== hadhb.L (Trifunctional enzyme subunit beta, mitochondrial), Xenopus laevis [A0A1L8GCR3] ==

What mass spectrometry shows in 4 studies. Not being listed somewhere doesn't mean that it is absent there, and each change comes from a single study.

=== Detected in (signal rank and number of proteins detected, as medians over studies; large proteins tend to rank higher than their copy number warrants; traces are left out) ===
- animal cap blastomeres: #140 of 740 (1 study)
- oocytes: #860 of 5100 (1 study)

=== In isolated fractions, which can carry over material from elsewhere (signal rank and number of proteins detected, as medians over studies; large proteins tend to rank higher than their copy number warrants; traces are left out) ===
- D11 blastomere, aspirated subcellular portion: #290 of 1200 (1 study)

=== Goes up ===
- Xenopus laevis A6-MCI kidney epithelial cells (inducible Multicilin) | dexamethasone (48 h) vs not induced | 1.5-fold (n=3)